## Arylsulfatase I (ARSI) in Homo sapiens

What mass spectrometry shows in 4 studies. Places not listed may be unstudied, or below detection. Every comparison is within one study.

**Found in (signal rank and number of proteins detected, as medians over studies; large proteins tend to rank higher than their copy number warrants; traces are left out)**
• lens capsule — no. 210 of 680 (2 studies, 130 to 290)
• anterior lens capsule — no. 2400 of 5500 (1 study)

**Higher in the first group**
• human Huh7 hepatoma cells | 10 mM FAC with copper vs untreated | quantified only in 10 mM Cu-FAC (n=4)